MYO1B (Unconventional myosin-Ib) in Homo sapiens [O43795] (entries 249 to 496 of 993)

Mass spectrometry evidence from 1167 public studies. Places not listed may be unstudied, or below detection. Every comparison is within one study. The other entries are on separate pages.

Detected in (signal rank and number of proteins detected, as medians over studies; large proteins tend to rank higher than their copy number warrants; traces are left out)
- dermal fibroblasts [#860 of 5300 (10 studies, middle half 460 to 950)]
- MKL-1 cells (Homo sapiens with Merkel cell polyomavirus) [#740 of 3900 (1 study)]
- HMC3 cells [#1100 of 8100 (2 studies, 660 to 1500)]
- NCI-H1568 cells [#1000 of 7200 (1 study)]
- Caco-2 cells [#790 of 4500 (7 studies, 310 to 1500)]
- NCI-H1975 cells [#880 of 5500 (2 studies, 590 to 1200)]
- temporal artery [#770 of 4200 (1 study)]
- exocrine pancreas [#900 of 5800 (2 studies, 680 to 1100)]
- metastatic pancreatic ductal adenocarcinoma tumor [#1000 of 7000 (1 study)]
- WI-38 cells [#600 of 2500 (1 study)]
- SW620 cells [#850 of 5000 (6 studies, 600 to 1300)]
- lung [#670 of 3100 (9 studies, middle half 550 to 820)]
- dermal lymphatic endothelial cells [#820 of 4600 (1 study)]
- giant cell tumor of bone cells [#1000 of 7000 (1 study)]
- bone marrow mesenchymal progenitor cells [#720 of 3500 (1 study)]
- iPSC-derived dopaminergic neurons [#1200 of 8800 (1 study)]
- kidney tubulointerstitium [#1000 of 6800 (1 study)]
- HepG2 cells [#950 of 5800 (21 studies, middle half 710 to 1200)]
- LS174T cells [#850 of 4700 (2 studies, 830 to 870)]
- Calu-3 cells (Homo sapiens with Severe acute respiratory syndrome coronavirus 2) [#1100 of 7400 (4 studies, 310 to 1800)]
- EGI-1 cells [#950 of 5800 (1 study)]
- 1321N1 cells [#1300 of 11000 (1 study)]
- oral squamous cell carcinoma tissue [#520 of 1700 (1 study)]
- HPAC cells [#820 of 4300 (2 studies, 600 to 1000)]
- JHOC-5 cells [#1000 of 6900 (2 studies, 980 to 1100)]
- RCC4 cells [#1000 of 6300 (1 study)]
- MDA-MB-231 cells [#870 of 4700 (33 studies, middle half 640 to 1300)]
- trigeminal ganglion [#610 of 2300 (1 study)]
- HFF-1 cells [#880 of 4700 (4 studies, 540 to 920)]
- adipose-derived stem cells [#710 of 3100 (1 study)]
- iPSC-derived neurons [#1100 of 6800 (6 studies, 930 to 1400)]
- bile [#580 of 2000 (2 studies, 420 to 740)]
- iPSC-derived astrocytes [#1100 of 6800 (4 studies, 210 to 1600)]
- TT cells [#1200 of 8100 (1 study)]
- SK-OV-3 cells [#860 of 4400 (4 studies, 550 to 2200)]
- Calu-3 cells [#1100 of 7400 (2 studies, 440 to 1800)]
- ERα-CALUX cells [#890 of 4700 (1 study)]
- NBL-S cells [#810 of 3900 (1 study)]
- LX-2 cells [#1100 of 7300 (2 studies, 570 to 1700)]
- neural progenitor cells [#1100 of 6500 (4 studies, 840 to 2500)]
- alveoli [#490 of 1400 (1 study)]
- Huh7 cells (Homo sapiens with Dengue virus) [#560 of 1800 (1 study)]
- OE33 cells [#890 of 4600 (2 studies, 710 to 1100)]
- cardiac fibroblasts [#750 of 3200 (2 studies, 690 to 810)]
- pancreatic ductal adenocarcinoma cells [#500 of 1400 (1 study)]
- U-87 MG cells [#950 of 5200 (4 studies, 650 to 1500)]
- midbrain organoids [#880 of 4400 (2 studies, 540 to 1200)]
- lung fibroblasts on scaffold [#260 of 390 (1 study)]
- NCI-H660 cells [#1300 of 9500 (1 study)]
- 786-O cells [#540 of 1600 (1 study)]
- cartilage chondrocytes [#740 of 3100 (1 study)]
- granulosa cells [#850 of 4000 (4 studies, 580 to 1300)]
- RPTEC/TERT1 cells [#780 of 3300 (2 studies, 750 to 800)]
- DU145 cells [#1100 of 6200 (2 studies, 900 to 1200)]
- HCT116 cells [#990 of 5400 (32 studies, middle half 800 to 1400)]
- prostate cancer organoids [#1100 of 7100 (1 study)]
- gastric cancer cell lines [#1200 of 7500 (1 study)]
- Caki-1 cells [#570 of 1700 (2 studies, 440 to 700)]
- prefrontal cortex [#1300 of 8500 (1 study)]
- pancreatic stellate cells [#720 of 2800 (2 studies, 610 to 840)]
- MFM223 and MDA-MB-231 cells [#1200 of 6900 (1 study)]
- patient-derived tumoroids [#1100 of 6600 (1 study)]
- CFPAC-1 cells [#660 of 2300 (1 study)]
- Hs 766T cells [#730 of 2700 (1 study)]
- T24 cells [#1100 of 5700 (3 studies, 180 to 1200)]
- pancreas [#940 of 4500 (5 studies, 860 to 1100)]
- H441 cells [#1200 of 7600 (3 studies, 1200 to 1400)]
- QH cells [#830 of 3500 (1 study)]
- SK-BR-3 cells [#1100 of 5600 (1 study)]
- SW1463 cells [#1300 of 8600 (1 study)]
- 3D intestinal model (Homo sapiens with Entamoeba histolytica) [#500 of 1200 (1 study)]
- induced pluripotent stem cells [#1200 of 6700 (19 studies, middle half 920 to 1300)]
- trophectoderm-like cells [#1300 of 8600 (1 study)]
- tumor pericytes [#1100 of 5600 (1 study)]
- Huh7 cells (Homo sapiens with Poliovirus) [#610 of 1800 (1 study)]
- neural stem cells [#1300 of 8400 (2 studies, 1200 to 1500)]
- enteroids [#1100 of 6300 (1 study)]
- SEM cells [#1300 of 8100 (1 study)]
- anterior lens capsule [#1100 of 5500 (1 study)]
- NCI-H1650 cells [#840 of 3300 (1 study)]
- HT-1080 cells [#1000 of 5000 (5 studies, 660 to 2300)]
- HCT-15 cells [#1100 of 5900 (2 studies, 280 to 2000)]
- SW480 cells [#1200 of 6500 (9 studies, middle half 1000 to 2300)]
- Huh7 cells (Homo sapiens with Zika virus) [#640 of 1800 (1 study)]
- pancreatic β-like cell spheroids [#730 of 2400 (1 study)]
- breast cell lines [#730 of 2300 (1 study)]
- HFF-1 cells (Homo sapiens with Monkeypox virus) [#830 of 3000 (1 study)]
- intracellular in epithelial cells (Pseudomonas aeruginosa with Homo sapiens) [#980 of 4200 (1 study)]
- hTERT RPE-1 cells [#1300 of 7100 (3 studies, 420 to 1600)]
- placenta barrier model [#1300 of 7000 (1 study)]
- HFF cells infected with parasites (Toxoplasma gondii with Homo sapiens) [#960 of 4000 (1 study)]
- retina [#970 of 4100 (2 studies, 730 to 1200)]
- LPS141 cells [#1400 of 8200 (1 study)]
- Flp-In T-REx 293 cells [#1400 of 8300 (1 study)]
- induced neurons [#1200 of 5900 (5 studies, 720 to 1500)]
- IMR-90 cells [#1300 of 7500 (1 study)]
- adipocytes [#850 of 3000 (1 study)]
- pancreatic tumor epithelium [#860 of 3200 (1 study)]
- iPSC-derived podocytes [#900 of 3400 (1 study)]
- KURAMOCHI cells [#1100 of 5100 (1 study)]
- glioma stem cells [#1300 of 7000 (3 studies, 960 to 2300)]
- occipital artery [#1000 of 4200 (1 study)]
- H9 embryonic stem cells [#1100 of 4600 (1 study)]
- C3A cells [#920 of 3400 (1 study)]
- RKO cells [#1100 of 5200 (9 studies, middle half 1000 to 1500)]
- SW480 and SW620 cells [#960 of 3700 (1 study)]
- colon organoids [#920 of 3300 (3 studies, 860 to 1400)]
- UMRC-2 cells [#780 of 2400 (1 study)]
- Flp-In 293 cells [#1400 of 7700 (1 study)]
- 92-1 cells [#860 of 2900 (1 study)]
- pluripotent stem cell-derived neurons [#1000 of 4100 (1 study)]
- kidney [#1000 of 3900 (5 studies, 630 to 1400)]
- LUHMES cells [#1100 of 4700 (2 studies, 780 to 1400)]
- naive pluripotent stem cells [#1100 of 4300 (1 study)]
- AsPC-1 cells [#1000 of 4000 (3 studies, 380 to 1200)]
- pancreatic tumor [#1200 of 5100 (4 studies, 400 to 1800)]
- SK-MEL-239 cells [#1100 of 4700 (1 study)]
- H4 cells [#1200 of 5100 (1 study)]
- NCI-H2030 cells [#1300 of 6500 (2 studies, 1200 to 1400)]
- blood outgrowth endothelial cells [#1500 of 8300 (1 study)]
- SCC-25 cells [#930 of 3300 (1 study)]
- VM-Cub-1 cells [#800 of 2400 (1 study)]
- KBM-7 cells [#1400 of 7500 (1 study)]
- lung tumor [#1100 of 4700 (5 studies, 750 to 1900)]
- RD cells (Homo sapiens with Enterovirus A71) [#840 of 2600 (1 study)]
- induced hepatocytes [#1300 of 5900 (1 study)]
- head and neck squamous cell carcinoma tumor [#1600 of 9200 (1 study)]
- NT2-D1 cells [#1200 of 4800 (1 study)]
- iPSC-derived myoblasts [#1300 of 5700 (1 study)]
- hepatic progenitor cells [#970 of 3400 (1 study)]
- exocrine pancreas parenchyma [#830 of 2500 (1 study)]
- glioblastoma stem cells [#910 of 2900 (2 studies, 610 to 1200)]
- QBI-293 cells [#1400 of 7000 (1 study)]
- hCMEC/D3 cells [#1300 of 5500 (2 studies, 360 to 2100)]
- brown adipocytes [#940 of 3100 (1 study)]
- U2OS cells [#1200 of 4800 (20 studies, middle half 720 to 1400)]
- ARPE-19 cells [#1400 of 6600 (2 studies, 420 to 2300)]
- iris [#900 of 2800 (1 study)]
- brain microvascular endothelial cells [#1200 of 4900 (5 studies, 980 to 2300)]
- paraganglioma [#1000 of 3500 (1 study)]
- high-grade glioma [#1000 of 3500 (2 studies, 740 to 1300)]
- Panc-1 cells [#1400 of 6200 (6 studies, 870 to 3700)]
- pancreatic ductal adenocarcinoma xenograft (Homo sapiens with Mus musculus) [#920 of 2800 (1 study)]
- MOLT-4 cells [#1300 of 5600 (2 studies)]
- femoral artery [#1000 of 3600 (1 study)]
- NIH:OVCAR-3 cells [#1200 of 4900 (1 study)]
- cholangiocytes [#1500 of 7500 (1 study)]
- intestinal epithelial cell monolayers [#1300 of 5500 (1 study)]
- transplanted colon organoids [#1200 of 4700 (1 study)]
- neuroepithelial stem cells [#990 of 3200 (1 study)]
- T-REx-293 cells [#1500 of 7100 (2 studies, 1400 to 1500)]
- kidney tubules [#1200 of 5000 (1 study)]
- VCaP cells [#1400 of 6300 (2 studies, 1200 to 1600)]
- lung alveoli [#730 of 1700 (1 study)]
- LP-1 cells [#1600 of 8100 (1 study)]
- iPSC-derived endothelial cells [#1500 of 6700 (1 study)]
- IGROV1 cells [#1300 of 5200 (1 study)]
- cardiac endothelial cells [#1600 of 8400 (1 study)]
- aortic smooth muscle cells [#1300 of 5300 (1 study)]
- lung endothelial cells [#1700 of 8500 (1 study)]
- HCA2 fibroblasts [#800 of 2000 (1 study)]
- brain endothelial cells [#1700 of 8500 (1 study)]
- hepatocyte-like cells [#1000 of 3300 (1 study)]
- pancreatic stroma [#1300 of 5300 (1 study)]
- PEO1 cells [#1400 of 6300 (1 study)]
- breast tumor [#1200 of 4100 (7 studies, 520 to 2200)]
- thoracic aorta [#1500 of 6800 (1 study)]
- kidney cortex [#1000 of 3100 (3 studies, 430 to 1600)]
- HD-MB03 cells [#1200 of 4300 (2 studies, 700 to 1700)]
- 293T cells [#1400 of 5400 (2 studies, 570 to 2200)]
- cardiac microtissue [#1100 of 3300 (1 study)]
- 3D bone model [#1100 of 3300 (1 study)]
- U251 cells [#1400 of 5400 (3 studies, 920 to 1600)]
- cultured cancer cells [#1700 of 8300 (1 study)]
- oral squamous cell carcinoma [#1300 of 4600 (1 study)]
- MD55A3 cells [#1700 of 7700 (1 study)]
- liver metastasis [#1600 of 7000 (1 study)]
- KM12L4a cells [#1400 of 5600 (1 study)]
- Ishikawa cells [#1400 of 5400 (2 studies, 710 to 2100)]
- A673 cells [#1500 of 5900 (2 studies, 610 to 2300)]
- colorectal adenoma [#1400 of 5200 (2 studies, 1200 to 1600)]
- T47D cells [#1400 of 5600 (5 studies, 830 to 2800)]
- ACH-3P cells [#990 of 2600 (1 study)]
- A1847 cells [#1300 of 4400 (1 study)]
- bile duct [#1300 of 4600 (1 study)]
- brainstem organoids [#1100 of 3000 (1 study)]
- glioblastoma cells [#1600 of 6800 (4 studies, 770 to 3300)]
- skin tumor [#1600 of 6500 (1 study)]
- iPSC-derived cardiomyocytes [#1500 of 6100 (6 studies, 940 to 3500)]
- ascending colon [#940 of 2300 (1 study)]
- SeAx cells [#1200 of 3500 (1 study)]
- OVCAR-3 cells [#1700 of 7300 (3 studies, 1300 to 2400)]
- NCM460 cells [#730 of 1300 (1 study)]
- bronchoalveolar lavage fluid [#890 of 2000 (3 studies, 770 to 1300)]
- sperm [#1400 of 5000 (5 studies, 920 to 3000)]
- gastric tumor tissue [#770 of 1500 (1 study)]
- thyroid gland [#1300 of 4100 (2 studies, 1200 to 1300)]
- cortical organoids [#1400 of 4900 (3 studies, 920 to 3000)]
- UM-UC-3 cells [#1300 of 4100 (2 studies, 1200 to 1400)]
- OVCAR-8 cells [#1600 of 6000 (3 studies, 690 to 2600)]
- kidney endothelial cells [#1900 of 8500 (1 study)]
- iPSC-derived midbrain progenitor cells [#1700 of 6700 (1 study)]
- WPMY-1 cells [#1100 of 3100 (1 study)]
- KM12 cells [#1500 of 5500 (2 studies, 1100 to 2000)]
- HCC1937 cells [#1300 of 4100 (1 study)]
- MDA-MB-435 cells [#930 of 2000 (1 study)]
- ovarian tumor [#1800 of 7300 (3 studies, 1600 to 2900)]
- colon [#1400 of 4400 (6 studies, 840 to 1900)]
- tumor interstitial fluid [#990 of 2200 (1 study)]
- neural stem cell spheroids [#1100 of 2600 (1 study)]
- breast [#1400 of 4200 (4 studies, 740 to 2300)]
- 143B cells [#1400 of 4500 (1 study)]
- CHP-212 cells [#920 of 1900 (1 study)]
- mitral valve [#1200 of 3000 (1 study)]
- NLF cells [#1300 of 3600 (1 study)]
- lens [#680 of 980 (1 study)]
- CaOV3 cells [#1500 of 5000 (1 study)]
- HSC-6 cells [#1200 of 3200 (1 study)]
- foreskin fibroblasts [#1200 of 3000 (3 studies, 95 to 1500)]
- DAOY cells [#1700 of 5900 (2 studies, 1600 to 1700)]
- colon cancer cells [#1700 of 6100 (1 study)]
- HK-2 cells [#1500 of 4600 (2 studies, 900 to 2100)]
- HEK293 cells [#1800 of 6400 (41 studies, middle half 1300 to 2300)]
- 451Lu cells [#1400 of 4000 (1 study)]
- iPSC-derived cortical neurons [#1600 of 5500 (2 studies, 1500 to 1700)]
- skin [#1300 of 3400 (9 studies, middle half 880 to 1700)]
- umbilical vein endothelial cells [#1700 of 5600 (4 studies, 910 to 3100)]
- RERF-LC-KJ cells [#1300 of 3300 (1 study)]
- trophectoderm stem cells [#1200 of 3000 (1 study)]
- NALM-6 cells [#2000 of 8100 (1 study)]
- triple-negative breast cancer cells [#1100 of 2300 (1 study)]
- pancreatic cancer cells [#1800 of 6300 (1 study)]
- Jurkat cells [#1800 of 6500 (15 studies, middle half 1500 to 2100)]
- DKFZ-BT40 cells [#1700 of 5600 (1 study)]
- prostate tumor orthograft (Homo sapiens with Mus musculus) [#1200 of 3000 (1 study)]
- A375 cells [#1800 of 6000 (12 studies, middle half 910 to 2600)]
- cortical neurons [#1100 of 2200 (1 study)]
- embryo [#780 of 1200 (1 study)]
- stem cell-derived cardiomyocyte aggregates [#1400 of 4000 (1 study)]
- colorectal tumor [#1500 of 4000 (5 studies, 1100 to 1900)]
- iPS cells [#1400 of 3800 (4 studies, 1100 to 1700)]
- colon mucosa [#1400 of 3700 (4 studies, 950 to 1700)]
- heart left ventricle [#1700 of 5500 (3 studies, 990 to 1800)]
- intervertebral disc (Homo sapiens with Mycobacterium tuberculosis) [#860 of 1400 (1 study)]
- Ewing sarcoma xenograft tumors (Homo sapiens with Mus musculus) [#1700 of 5600 (1 study)]
- articular chondrocytes [#2000 of 7200 (1 study)]
- liver endothelial cells [#2100 of 8400 (1 study)]
- H226 cells [#1300 of 3100 (1 study)]